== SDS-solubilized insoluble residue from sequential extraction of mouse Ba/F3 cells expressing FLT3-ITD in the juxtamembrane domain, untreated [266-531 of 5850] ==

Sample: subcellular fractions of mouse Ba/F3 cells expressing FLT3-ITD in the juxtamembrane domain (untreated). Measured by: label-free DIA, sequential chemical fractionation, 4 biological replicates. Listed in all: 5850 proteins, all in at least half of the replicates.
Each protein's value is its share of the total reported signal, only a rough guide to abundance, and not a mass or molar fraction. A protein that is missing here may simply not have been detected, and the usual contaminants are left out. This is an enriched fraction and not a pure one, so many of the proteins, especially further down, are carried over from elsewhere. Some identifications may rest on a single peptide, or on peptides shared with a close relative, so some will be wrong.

rank	symbol	accession	name	share (ppm)	seen in	usual location
266	Cbwd1	Cbwd1		580	4/4	
267	Tagln2	Q9WVA4	Transgelin-2	580	4/4	
268	Nop16	Q9CPT5	Nucleolar protein 16	580	4/4	nucleus and nucleolus
269	Rrp1b	Q91YK2	Ribosomal RNA processing protein 1 homolog B	580	4/4	nucleus and nucleolus
270	Rps21	Q9CQR2	Small ribosomal subunit protein eS21	570	4/4	cytoplasm and cytosol
271	Stt3a	P46978	Dolichyl-diphosphooligosaccharide--protein glycosyltransferase subunit STT3A	570	4/4	endoplasmic reticulum
272	Fau	P62862	Ubiquitin-like FUBI-ribosomal protein eS30 fusion protein	560	4/4	nucleus and cytoplasm
273	Nup50	Q9JIH2	Nuclear pore complex protein Nup50	560	4/4	nucleus and nuclear pore complex
274	Snw1	Q9CSN1	SNW domain-containing protein 1	560	4/4	nucleus
275	Dnmt1	P13864	DNA (cytosine-5)-methyltransferase 1	560	4/4	nucleus and cytoplasm
276	Rpf2	Q9JJ80	Ribosome production factor 2 homolog	550	4/4	nucleus and nucleolus
277	Numa1	E9Q7G0	Nuclear mitotic apparatus protein 1	550	4/4	nucleus and nucleoplasm
278	Ddx47	Q9CWX9	Probable ATP-dependent RNA helicase DDX47	550	4/4	nucleus and nucleolus
279	Rpl7l1	Q9D8M4	Large ribosomal subunit protein uL30-like 1	550	4/4	
280	Pdia6	Q922R8	Protein disulfide-isomerase A6	550	4/4	endoplasmic reticulum and cell membrane
281	Syncrip	Q7TMK9	Heterogeneous nuclear ribonucleoprotein Q	540	4/4	nucleus and nucleoplasm
282	Tmem43	Q9DBS1	Transmembrane protein 43	540	4/4	endoplasmic reticulum and nucleus
283	Rpl28	P41105	Large ribosomal subunit protein eL28	540	4/4	cytoplasm
284	Ptrh2	Q8R2Y8	Peptidyl-tRNA hydrolase 2, mitochondrial	540	4/4	mitochondrion
285	Gatad2a	Q8CHY6	Transcriptional repressor p66 alpha	540	4/4	nucleus and chromosome
286	Chd4	Q6PDQ2	Chromodomain-helicase-DNA-binding protein 4	530	4/4	nucleus and cytoplasm
287	Snrpc	Q62241	U1 small nuclear ribonucleoprotein C	530	4/4	nucleus
288	Mthfd1l	Q3V3R1	Monofunctional C1-tetrahydrofolate synthase, mitochondrial	530	4/4	mitochondrion
289	Nup205	Nup205		520	4/4	
290	Alyref	O08583	THO complex subunit 4	520	4/4	nucleus and cytoplasm
291	Stoml2	Q99JB2	Stomatin-like protein 2, mitochondrial	520	4/4	cell membrane and mitochondrion
292	Hsp90aa1	P07901	Heat shock protein HSP 90-alpha	520	4/4	nucleus and cytoplasm
293	Dnttip2	Q8R2M2	Deoxynucleotidyltransferase terminal-interacting protein 2	520	4/4	nucleus and nucleolus
294	Sumo1	P63166	Small ubiquitin-related modifier 1	510	4/4	nucleus and cytoplasm
295	Rbm25	B2RY56	RNA-binding protein 25	510	4/4	nucleus and cytoplasm
296	Gnl3	Q8CI11	Guanine nucleotide-binding protein-like 3	510	4/4	nucleus and nucleolus
297	Hsd17b12	O70503	Very-long-chain 3-oxoacyl-CoA reductase	510	4/4	endoplasmic reticulum
298	Ssrp1	Q08943	FACT complex subunit SSRP1	510	4/4	nucleus and chromosome
299	Gzmb	P04187	Granzyme B(G,H)	510	4/4	secreted and cytolytic granule
300	Smc3	Q9CW03	Structural maintenance of chromosomes protein 3	510	4/4	nucleus and chromosome
301	Pes1	Q9EQ61	Pescadillo homolog	510	4/4	nucleus and nucleolus
302	Sarnp	Q9D1J3	SAP domain-containing ribonucleoprotein	510	4/4	nucleus
303	Myh9	Q8VDD5	Myosin-9	500	4/4	cytoplasm and cytoskeleton
304	Cox6c	Q9CPQ1	Cytochrome c oxidase subunit 6C	500	4/4	mitochondrion
305	Rpl9	P51410	Large ribosomal subunit protein uL6	500	4/4	cytoplasm
306	Mcm2	P97310	DNA replication licensing factor MCM2	490	4/4	nucleus and chromosome
307	Rps24	P62849	Small ribosomal subunit protein eS24	490	4/4	cytoplasm and nucleus
308	Rpl18a	P62717	Large ribosomal subunit protein eL20	490	4/4	cytoplasm
309	Ppan	Q91YU8	Suppressor of SWI4 1 homolog	490	4/4	nucleus and nucleolus
310	Fkbp8	O35465	Peptidyl-prolyl cis-trans isomerase FKBP8	490	4/4	mitochondrion
311	Rbbp7	Q60973	Histone-binding protein RBBP7	490	4/4	nucleus
312	Rbm8a	Q9CWZ3	RNA-binding protein 8A	490	4/4	nucleus and cytoplasm
313	Slc25a3	Q8VEM8	Solute carrier family 25 member 3	480	4/4	mitochondrion
314	Smchd1	Q6P5D8	Structural maintenance of chromosomes flexible hinge domain-containing protein 1	480	4/4	chromosome
315	Nup155	Q99P88	Nuclear pore complex protein Nup155	480	4/4	nucleus and nuclear pore complex
316	Hist2h2ab	Hist2h2ab		480	4/4	
317	Rps2	P25444	Small ribosomal subunit protein uS5	480	4/4	cytoplasm and nucleus
318	Prpf40a	Q9R1C7	Pre-mRNA-processing factor 40 homolog A	470	4/4	nucleus
319	Syne3	Q4FZC9	Nesprin-3	470	4/4	nucleus and rough endoplasmic reticulum
320	Ubtf	P25976	Nucleolar transcription factor 1	470	4/4	nucleus and nucleolus
321	Rrp15	Q9CYX7	RRP15-like protein	470	4/4	
322	Surf6	P70279	Surfeit locus protein 6	460	4/4	nucleus and nucleoplasm
323	Sec22b	O08547	Vesicle-trafficking protein SEC22b	460	4/4	endoplasmic reticulum and Golgi
324	Eno1	P17182	Alpha-enolase	460	4/4	cytoplasm and cell membrane
325	Nol11	Q8BJW5	Nucleolar protein 11	460	4/4	nucleus and nucleolus
326	Sf3a1	Q8K4Z5	Splicing factor 3A subunit 1	460	4/4	nucleus
327	Rps26	P62855	Small ribosomal subunit protein eS26	460	4/4	cytoplasm and cytosol
328	Spcs2	Q9CYN2	Signal peptidase complex subunit 2	460	4/4	endoplasmic reticulum
329	Sfpq	Q8VIJ6	Splicing factor, proline- and glutamine-rich	460	4/4	nucleus and cytoplasm
330	Nup214	Q80U93	Nuclear pore complex protein Nup214	450	4/4	nucleus and nuclear pore complex
331	Actl6a	Q9Z2N8	Actin-like protein 6A	450	4/4	nucleus
332	Rrp1	P56183	Ribosomal RNA processing protein 1 homolog A	450	4/4	nucleus and nucleolus
333	Smc1a	Q9CU62	Structural maintenance of chromosomes protein 1A	450	4/4	nucleus and chromosome
334	Hnrnpr	Hnrnpr		450	4/4	
335	Wdr12	Q9JJA4	Ribosome biogenesis protein WDR12	450	4/4	nucleus and nucleolus
336	Aifm1	Q9Z0X1	Apoptosis-inducing factor 1, mitochondrial	450	4/4	mitochondrion and cytoplasm
337	Prdx3	P20108	Thioredoxin-dependent peroxide reductase, mitochondrial	450	4/4	mitochondrion and cytoplasm
338	Rrp9	Q91WM3	U3 small nucleolar RNA-interacting protein 2	440	4/4	nucleus and nucleolus
339	Mcm5	P49718	DNA replication licensing factor MCM5	440	4/4	nucleus and chromosome
340	Dlst	Q9D2G2	Dihydrolipoyllysine-residue succinyltransferase component of 2-oxoglutarate dehydrogenase complex, mitochondrial	440	4/4	mitochondrion and nucleus
341	Cltc	Q68FD5	Clathrin heavy chain 1	430	4/4	cytoplasmic vesicle membrane and membrane
342	Rpl34	Q9D1R9	Large ribosomal subunit protein eL34	430	4/4	cytoplasm and cytosol
343	Eif5a	P63242	Eukaryotic translation initiation factor 5A-1	430	4/4	cytoplasm and nucleus
344	Rbm3	O89086	RNA-binding protein 3	430	4/4	nucleus and cytoplasm
345	Utp6	Q8VCY6	U3 small nucleolar RNA-associated protein 6 homolog	430	4/4	nucleus and nucleolus
346	Rbm28	Q8CGC6	RNA-binding protein 28	430	4/4	nucleus and nucleolus
347	Adgb	G3UZ78	Androglobin	430	3/4	cell projection and cilium
348	Fv4	P11370	Retrovirus-related Env polyprotein from Fv-4 locus	430	4/4	
349	Rttn	Q8R4Y8	Rotatin	430	4/4	cytoplasm and cytoskeleton
350	Krr1	Q8BGA5	KRR1 small subunit processome component homolog	430	4/4	nucleus and nucleolus
351	Ndufv2	Q9D6J6	NADH dehydrogenase [ubiquinone] flavoprotein 2, mitochondrial	430	4/4	mitochondrion
352	Ermp1	Q3UVK0	Endoplasmic reticulum metallopeptidase 1	430	4/4	endoplasmic reticulum
353	Hspd1	P63038	60 kDa heat shock protein, mitochondrial	420	4/4	mitochondrion
354	Pgk1	P09411	Phosphoglycerate kinase 1	420	4/4	cytoplasm and cytosol
355	Xrn2	Q9DBR1	5'-3' exoribonuclease 2	420	4/4	nucleus and nucleolus
356	Cebpz	P53569	CCAAT/enhancer-binding protein zeta	420	4/4	nucleus
357	Dnaja3	Q99M87	DnaJ homolog subfamily A member 3, mitochondrial	420	4/4	mitochondrion and cytoplasm
358	Vcp	Q01853	Transitional endoplasmic reticulum ATPase	420	4/4	cytoplasm and cytosol
359	Rrp7a	Q9D1C9	Ribosomal RNA-processing protein 7 homolog A	420	4/4	nucleus and nucleolus
360	Hells	Q60848	Lymphocyte-specific helicase	420	4/4	nucleus
361	Mcm7	Q61881	DNA replication licensing factor MCM7	420	4/4	nucleus and chromosome
362	Sf1	Q64213	Splicing factor 1	420	4/4	nucleus
363	Rpl32	P62911	Large ribosomal subunit protein eL32	420	4/4	cytoplasm
364	Ilf3	Q9Z1X4	Interleukin enhancer-binding factor 3	420	4/4	nucleus and nucleolus
365	Nxf1	Q99JX7	Nuclear RNA export factor 1	420	4/4	nucleus and nucleoplasm
366	Khsrp	Q3U0V1	Far upstream element-binding protein 2	420	4/4	nucleus and cytoplasm
367	Sfxn1	Q99JR1	Sideroflexin-1	420	4/4	mitochondrion
368	Bicra	F8VPZ9	BRD4-interacting chromatin-remodeling complex-associated protein	410	4/4	nucleus
369	Emg1	O35130	Ribosomal RNA small subunit methyltransferase NEP1	410	4/4	nucleus and nucleolus
370	Wdr46	Q9Z0H1	WD repeat-containing protein 46	410	4/4	nucleus and nucleolus
371	Smarce1	O54941	SWI/SNF-related matrix-associated actin-dependent regulator of chromatin subfamily E member 1	410	4/4	nucleus
372	Gpd2	Q64521	Glycerol-3-phosphate dehydrogenase, mitochondrial	410	4/4	mitochondrion
373	Sec61g	P60060	Protein transport protein Sec61 subunit gamma	410	4/4	endoplasmic reticulum
374	Hadhb	Q99JY0	Trifunctional enzyme subunit beta, mitochondrial	410	4/4	mitochondrion and endoplasmic reticulum
375	Utp4	Q8R2N2	U3 small nucleolar RNA-associated protein 4 homolog	410	4/4	nucleus and nucleolus
376	Rpl35	Q6ZWV7	Large ribosomal subunit protein uL29	410	4/4	cytoplasm
377	Glud1	P26443	Glutamate dehydrogenase 1, mitochondrial	410	4/4	mitochondrion and endoplasmic reticulum
378	Cyb5b	Q9CQX2	Cytochrome b5 type B	410	4/4	mitochondrion
379	Snrpb2	Q9CQI7	U2 small nuclear ribonucleoprotein B''	410	4/4	nucleus
380	Rps10	P63325	Small ribosomal subunit protein eS10	410	4/4	cytoplasm and nucleus
381	Cstf2	Q8BIQ5	Cleavage stimulation factor subunit 2	400	4/4	nucleus
382	Smu1	Q3UKJ7	WD40 repeat-containing protein SMU1	400	4/4	cytoplasm and nucleus
383	Brix1	Q9DCA5	Ribosome biogenesis protein BRX1 homolog	400	4/4	nucleus and nucleolus
384	Mcm3	P25206	DNA replication licensing factor MCM3	400	4/4	nucleus and chromosome
385	Utp15	Q8C7V3	U3 small nucleolar RNA-associated protein 15 homolog	400	4/4	nucleus and nucleolus
386	Snrnp40	Q6PE01	U5 small nuclear ribonucleoprotein 40 kDa protein	400	4/4	nucleus
387	Ddx56	Q9D0R4	Probable ATP-dependent RNA helicase DDX56	400	4/4	nucleus and nucleolus
388	Ly6e	Q64253	Lymphocyte antigen 6E	400	4/4	cell membrane
389	Gcn1	E9PVA8	Stalled ribosome sensor GCN1	400	4/4	cytoplasm
390	Mrpl12	Q9DB15	Large ribosomal subunit protein bL12m	400	4/4	mitochondrion
391	Atad3	Atad3		400	4/4	
392	Nup54	Q8BTS4	Nuclear pore complex protein Nup54	400	4/4	nucleus and nuclear pore complex
393	Eef1d	P57776	Elongation factor 1-delta	400	4/4	nucleus
394	Tufm	Q8BFR5	Elongation factor Tu, mitochondrial	390	4/4	mitochondrion
395	Fermt3	Q8K1B8	Fermitin family homolog 3	390	4/4	cell projection and podosome
396	Snrpa	Q62189	U1 small nuclear ribonucleoprotein A	390	4/4	nucleus
397	Pnn	O35691	Pinin	390	4/4	nucleus and cell junction
398	Hsd17b10	O08756	3-hydroxyacyl-CoA dehydrogenase type-2	390	4/4	mitochondrion
399	Pycr2	Q922Q4	Pyrroline-5-carboxylate reductase 2	390	4/4	cytoplasm and mitochondrion
400	Tpx2	A2APB8	Targeting protein for Xklp2	390	4/4	nucleus and cytoplasm
401	Cct8	P42932	T-complex protein 1 subunit theta	390	4/4	cytoplasm and cytoskeleton
402	Eef1g	Q9D8N0	Elongation factor 1-gamma	390	4/4	
403	Tpi1	P17751	Triosephosphate isomerase	390	4/4	cytoplasm
404	Glyr1	Q922P9	Cytokine-like nuclear factor N-PAC	390	4/4	nucleus and chromosome
405	Sf3a3	Q9D554	Splicing factor 3A subunit 3	390	4/4	nucleus
406	Eif4a1	P60843	Eukaryotic initiation factor 4A-I	380	4/4	cytoplasm and perinuclear region
407	Ilf2	Q9CXY6	Interleukin enhancer-binding factor 2	380	4/4	nucleus and nucleolus
408	Ddx24	Q9ESV0	ATP-dependent RNA helicase DDX24	380	4/4	cytoplasm and nucleus
409	Safb	D3YXK2	Scaffold attachment factor B1	380	4/4	nucleus
410	Dynll2	Q9D0M5	Dynein light chain 2, cytoplasmic	380	4/4	cytoplasm and cytoskeleton
411	Hmgb2	P30681	High mobility group protein B2	380	4/4	nucleus and chromosome
412	Utp18	Q5SSI6	U3 small nucleolar RNA-associated protein 18 homolog	380	4/4	nucleus and nucleolus
413	Top2b	Q64511	DNA topoisomerase 2-beta	380	4/4	nucleus and nucleolus
414	Samm50	Q8BGH2	Sorting and assembly machinery component 50 homolog	380	4/4	mitochondrion and cytoplasm
415	Pgam1	Q9DBJ1	Phosphoglycerate mutase 1	380	4/4	
416	Safb2	Q80YR5	Scaffold attachment factor B2	370	4/4	cytoplasm and nucleus
417	Cfl1	P18760	Cofilin-1	370	4/4	nucleus and cytoplasm
418	Wdr75	Q3U821	WD repeat-containing protein 75	370	4/4	nucleus and nucleolus
419	Fut8	Q9WTS2	Alpha-(1,6)-fucosyltransferase	370	4/4	Golgi
420	Prdx1	P35700	Peroxiredoxin-1	370	4/4	cytoplasm
421	Rcl1	Q9JJT0	RNA 3'-terminal phosphate cyclase-like protein	370	4/4	nucleus and nucleolus
422	Snrpd1	P62315	Small nuclear ribonucleoprotein Sm D1	370	4/4	cytoplasm and cytosol
423	Ccar1	Q8CH18	Cell division cycle and apoptosis regulator protein 1	370	4/4	cytoplasm and perinuclear region
424	Scaf11	Scaf11		360	4/4	
425	Dnaja2	Q9QYJ0	DnaJ homolog subfamily A member 2	360	4/4	membrane
426	Phf5a	P83870	PHD finger-like domain-containing protein 5A	360	4/4	nucleus
427	Urb1	Q571H0	Nucleolar pre-ribosomal-associated protein 1	360	4/4	nucleus and nucleolus
428	Noc2l	Q9WV70	Nucleolar complex protein 2 homolog	360	4/4	nucleus and nucleoplasm
429	Sec11a	Q9R0P6	Signal peptidase complex catalytic subunit SEC11A	360	4/4	endoplasmic reticulum
430	Api5	O35841	Apoptosis inhibitor 5	360	4/4	nucleus and cytoplasm
431	Fip1l1	Q9D824	Pre-mRNA 3'-end-processing factor FIP1	360	4/4	nucleus
432	Rad21	Q61550	Double-strand-break repair protein rad21 homolog	350	4/4	nucleus and chromosome
433	Bri3bp	Q8BXV2	BRI3-binding protein	350	4/4	mitochondrion
434	Pcna	P17918	Proliferating cell nuclear antigen	350	4/4	nucleus
435	Ndufs1	Q91VD9	NADH-ubiquinone oxidoreductase 75 kDa subunit, mitochondrial	350	4/4	mitochondrion
436	Ndufb10	Q9DCS9	NADH dehydrogenase [ubiquinone] 1 beta subcomplex subunit 10	350	4/4	mitochondrion
437	Sub1	P11031	Activated RNA polymerase II transcriptional coactivator p15	350	4/4	nucleus
438	Chtop	Q9CY57	Chromatin target of PRMT1 protein	350	4/4	nucleus and nucleolus
439	Rbm17	Q8JZX4	Splicing factor 45	350	4/4	nucleus
440	Ikzf2	P81183	Zinc finger protein Helios	350	4/4	nucleus
441	Thoc1	Q8R3N6	THO complex subunit 1	350	4/4	nucleus and nucleoplasm
442	Atp9a	O70228	Probable phospholipid-transporting ATPase IIA	350	4/4	early endosome membrane and recycling endosome membrane
443	Smarcc1	P97496	SWI/SNF complex subunit SMARCC1	350	4/4	nucleus and cytoplasm
444	Ldha	P06151	L-lactate dehydrogenase A chain	350	4/4	cytoplasm
445	Nup88	Q8CEC0	Nuclear pore complex protein Nup88	340	4/4	nucleus and nuclear pore complex
446	Nono	Q99K48	Non-POU domain-containing octamer-binding protein	340	4/4	nucleus and nucleolus
447	Rpl22l1	Q9D7S7	Ribosomal protein eL22-like 1	340	4/4	
448	Cmas	Q99KK2	N-acylneuraminate cytidylyltransferase	340	4/4	nucleus
449	Smarca4	Q3TKT4	SWI/SNF-related matrix-associated actin-dependent regulator of chromatin subfamily A member 4	340	4/4	nucleus
450	Ywhae	P62259	14-3-3 protein epsilon	340	4/4	nucleus and cytoplasm
451	Clint1	Q99KN9	Clathrin interactor 1	340	4/4	cytoplasm and perinuclear region
452	Polr2e	Q80UW8	DNA-directed RNA polymerases I, II, and III subunit RPABC1	340	4/4	nucleus and nucleolus
453	Nup43	P59235	Nucleoporin Nup43	340	4/4	chromosome and centromere
454	Ywhaz	P63101	14-3-3 protein zeta/delta	340	4/4	cytoplasm and melanosome
455	Fus	P56959	RNA-binding protein FUS	340	4/4	nucleus
456	Ube2i	P63280	SUMO-conjugating enzyme UBC9	330	4/4	nucleus and cytoplasm
457	U2surp	Q6NV83	U2 snRNP-associated SURP motif-containing protein	330	4/4	nucleus
458	Nop10	Q9CQS2	H/ACA ribonucleoprotein complex subunit 3	330	4/4	nucleus and nucleolus
459	Ndufa4	Q62425	Cytochrome c oxidase subunit NDUFA4	330	4/4	mitochondrion
460	Ahctf1	Q8CJF7	Protein ELYS	330	4/4	chromosome and centromere
461	Ewsr1	Q61545	RNA-binding protein EWS	330	4/4	nucleus and cytoplasm
462	Utp3	Q9JI13	Something about silencing protein 10	330	4/4	nucleus and nucleolus
463	Aldh18a1	Q9Z110	Delta-1-pyrroline-5-carboxylate synthase	330	4/4	mitochondrion
464	Nip7	Q9CXK8	60S ribosome subunit biogenesis protein NIP7 homolog	330	4/4	nucleus and nucleolus
465	Ngdn	Q9DB96	Neuroguidin	330	4/4	nucleus and nucleolus
466	Snd1	Q78PY7	Staphylococcal nuclease domain-containing protein 1	330	4/4	cytoplasm and nucleus
467	Srsf5	O35326	Serine/arginine-rich splicing factor 5	330	4/4	nucleus
468	Uqcrc1	Q9CZ13	Cytochrome b-c1 complex subunit 1, mitochondrial	330	4/4	mitochondrion
469	Aurkb	O70126	Aurora kinase B	320	4/4	nucleus and chromosome
470	Rab6a	P35279	Ras-related protein Rab-6A	320	4/4	Golgi and cytoplasmic vesicle
471	Slc25a1	Q8JZU2	Tricarboxylate transport protein, mitochondrial	320	4/4	mitochondrion
472	Cyc1	Q9D0M3	Cytochrome c1, heme protein, mitochondrial	320	4/4	mitochondrion
473	Rps27	Q6ZWU9	Small ribosomal subunit protein eS27	320	4/4	cytoplasm and nucleus
474	Bms1	Bms1		320	4/4	
475	Sart1	Q9Z315	U4/U6.U5 tri-snRNP-associated protein 1	320	4/4	nucleus
476	Ndufa13	Q9ERS2	NADH dehydrogenase [ubiquinone] 1 alpha subcomplex subunit 13	320	4/4	mitochondrion and nucleus
477	Spout1	Q3UHX9	28S rRNA (uridine-N(3))-methyltransferase	320	4/4	cytoplasm and cytoskeleton
478	Tor1aip1	Q921T2	Torsin-1A-interacting protein 1	310	4/4	nucleus
479	Uqcrc2	Q9DB77	Cytochrome b-c1 complex subunit 2, mitochondrial	310	4/4	mitochondrion
480	Ncoa5	Q91W39	Nuclear receptor coactivator 5	310	4/4	nucleus
481	Sf3b4	Q8QZY9	Splicing factor 3B subunit 4	310	4/4	nucleus
482	Nsf	P46460	Vesicle-fusing ATPase	310	4/4	cytoplasm
483	Rbm15	Q0VBL3	RNA-binding protein 15	310	4/4	nucleus and nucleoplasm
484	Ik	Q9Z1M8	Protein Red	310	4/4	nucleus and nucleoplasm
485	Nup160	Q9Z0W3	Nuclear pore complex protein Nup160	310	4/4	nucleus and nuclear pore complex
486	Pgrmc1	O55022	Membrane-associated progesterone receptor component 1	310	4/4	microsome membrane and endoplasmic reticulum
487	Osbpl8	B9EJ86	Oxysterol-binding protein-related protein 8	310	4/4	endoplasmic reticulum and nucleus
488	Mcm4	P49717	DNA replication licensing factor MCM4	310	4/4	nucleus and chromosome
489	Wdr3	Q8BHB4	WD repeat-containing protein 3	310	4/4	nucleus and nucleolus
490	Rpl10	Q6ZWV3	Large ribosomal subunit protein uL16	310	4/4	cytoplasm
491	Prdx4	O08807	Peroxiredoxin-4	310	4/4	cytoplasm and endoplasmic reticulum
492	Ndufs3	Q9DCT2	NADH dehydrogenase [ubiquinone] iron-sulfur protein 3, mitochondrial	310	4/4	mitochondrion
493	Rab33b	O35963	Ras-related protein Rab-33B	300	4/4	Golgi and preautophagosomal structure membrane
494	Dcaf13	Q6PAC3	DDB1- and CUL4-associated factor 13	300	4/4	nucleus and nucleolus
495	Rps23	P62267	Small ribosomal subunit protein uS12	300	4/4	cytoplasm and cytosol
496	Zc3h11a	Q6NZF1	Zinc finger CCCH domain-containing protein 11A	300	4/4	nucleus
497	Rps15	P62843	Small ribosomal subunit protein uS19	300	4/4	cytoplasm
498	Cs	Q9CZU6	Citrate synthase, mitochondrial	300	4/4	mitochondrion
499	Tomm70	Q9CZW5	Mitochondrial import receptor subunit TOM70	300	4/4	mitochondrion
500	Nol8	Q3UHX0	Nucleolar protein 8	300	4/4	nucleus and nucleolus
501	Nsun2	Q1HFZ0	RNA cytosine C(5)-methyltransferase NSUN2	300	4/4	nucleus and nucleolus
502	Mafg	O54790	Transcription factor MafG	300	4/4	nucleus
503	Dpf2	Q61103	Zinc finger protein ubi-d4	300	4/4	nucleus and cytoplasm
504	Prdx5	P99029	Peroxiredoxin-5, mitochondrial	300	4/4	mitochondrion and cytoplasm
505	Rrbp1	Q99PL5	Ribosome-binding protein 1	300	4/4	endoplasmic reticulum
506	Aatf	Q9JKX4	Protein AATF	300	4/4	nucleus and nucleolus
507	Lgals1	P16045	Galectin-1	300	4/4	secreted and extracellular space
508	Atp2a2	O55143	Sarcoplasmic/endoplasmic reticulum calcium ATPase 2	290	4/4	endoplasmic reticulum and sarcoplasmic reticulum membrane
509	Fyttd1	Q91Z49	UAP56-interacting factor	290	4/4	nucleus and nucleoplasm
510	Ppil1	Q9D0W5	Peptidyl-prolyl cis-trans isomerase-like 1	290	4/4	nucleus
511	Agk	Q9ESW4	Acylglycerol kinase, mitochondrial	290	4/4	mitochondrion
512	Rfc2	Q9WUK4	Replication factor C subunit 2	290	4/4	nucleus
513	Skp1	Q9WTX5	S-phase kinase-associated protein 1	290	4/4	
514	Rae1	Q8C570	mRNA export factor	290	4/4	cytoplasm and nucleus
515	Apoo	Q9DCZ4	MICOS complex subunit Mic26	290	4/4	mitochondrion and endoplasmic reticulum
516	Dhx33	Q80VY9	ATP-dependent RNA helicase DHX33	290	4/4	nucleus and nucleolus
517	Nup133	Q8R0G9	Nuclear pore complex protein Nup133	280	4/4	nucleus and nuclear pore complex
518	Puf60	Q3UEB3	Poly(U)-binding-splicing factor PUF60	280	4/4	nucleus
519	Tgm2	P21981	Protein-glutamine gamma-glutamyltransferase 2	280	4/4	cytoplasm and cytosol
520	Bub3	Q9WVA3	Mitotic checkpoint protein BUB3	280	4/4	nucleus and chromosome
521	Utp20	Q5XG71	Small subunit processome component 20 homolog	280	4/4	nucleus and nucleolus
522	Hadha	Q8BMS1	Trifunctional enzyme subunit alpha, mitochondrial	280	4/4	mitochondrion
523	Rab7a	P51150	Ras-related protein Rab-7a	280	4/4	cytoplasmic vesicle and phagosome membrane
524	Cct2	P80314	T-complex protein 1 subunit beta	280	4/4	cytoplasm
525	Nop53	Q8BK35	Ribosome biogenesis protein NOP53	280	4/4	nucleus and nucleolus
526	Lsm3	P62311	U6 snRNA-associated Sm-like protein LSm3	280	4/4	nucleus
527	U2af1	Q9D883	Splicing factor U2AF 35 kDa subunit	280	4/4	nucleus
528	Tmem109	Q3UBX0	Voltage-gated monoatomic cation channel TMEM109	280	4/4	nucleus and endoplasmic reticulum
529	Capza1	P47753	F-actin-capping protein subunit alpha-1	280	4/4	cytoplasm and cytoskeleton
530	Hcfc1	Q61191	Host cell factor 1	280	4/4	nucleus and cytoplasm
531	Sptbn1	Q62261	Spectrin beta chain, non-erythrocytic 1	280	4/4	cytoplasm and cytoskeleton